**Mus musculus Scarf1, Scavenger receptor class F member 1 [Q5ND28]**

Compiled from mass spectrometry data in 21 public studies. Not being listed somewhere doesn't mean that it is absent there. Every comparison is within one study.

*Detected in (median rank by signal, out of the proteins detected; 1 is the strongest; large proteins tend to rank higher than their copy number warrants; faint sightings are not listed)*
* liver endothelial cells  no. 1400 of 4100 (1 study)
* liver sinusoidal endothelial cells  no. 1900 of 6500 (1 study)
* brain endothelial cells  no. 2100 of 4300 (3 studies, 1700 to 2400)
* glomerular endothelial cells  no. 2100 of 4000 (1 study)
* kidney glomerulus  no. 3400 of 8800 (1 study)
* brown adipose tissue  no. 3100 of 4700 (1 study)
* glomerulus  no. 4000 of 7400 (2 studies, 2900 to 5100)
* lung  no. 4000 of 6600 (3 studies, 2100 to 6400)
* glomeruli  no. 5000 of 9700 (1 study)
* bone marrow-derived macrophages  no. 4800 of 8000 (2 studies, 4200 to 5400)
* gonadal white adipocytes  no. 5200 of 7600 (1 study)

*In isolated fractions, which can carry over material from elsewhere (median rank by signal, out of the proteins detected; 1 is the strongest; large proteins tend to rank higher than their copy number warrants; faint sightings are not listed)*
* bone marrow-derived macrophages, phagosomes  no. 590 of 2100 (1 study)

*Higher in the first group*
* methyl beta-cyclodextrin (24 h) vs vehicle, in membrane fraction of bone marrow cells from INR leukemic mice cultured ex vivo: 1.7x (n=3)
* Compound 27 Elovl1 inhibitor (7 days) vs vehicle, in membrane fraction of bone marrow cells from INR leukemic mice co-cultured with bone marrow endothelial cells: 2.1x (n=3)
* LPS (10 ng/ml, 24 h) vs untreated, in bone marrow-derived macrophages differentiated in vitro with M-CSF from C57BL/6J mice: 1.7x (n=4)

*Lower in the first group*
* medium from Atg7 knockout adipocytes vs medium from wild type adipocytes, both on high-fat diet, in medium conditioned for 24 h by gonadal white adipose tissue adipocytes from high-fat-diet-fed mice: 2.9x (n=4)
* 4 weeks vs 1 week of age, in kidney of C57BL/6J mice: 2.3x (n=10)
* 24 h 2D culture of primary hepatocytes vs whole liver, in primary hepatocytes isolated from liver of adult male C57BL/6NTac mice and 2D-cultured vs liver of adult male C57BL/6NTac mice: quantified only in Liver (n=8)

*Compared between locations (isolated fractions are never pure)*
* brain capillary fraction vs whole brain lysate, in Mus musculus: quantified only in brain capillaries (n=4)
* isolated brain endothelial cells vs full brain tissue, in Mus musculus: 10x higher (n=4)
* mesangial cells vs endothelial cells, in Mus musculus: quantified only in endothelial (n=5)
* podocytes vs endothelial cells, in Mus musculus: quantified only in endothelial (n=5)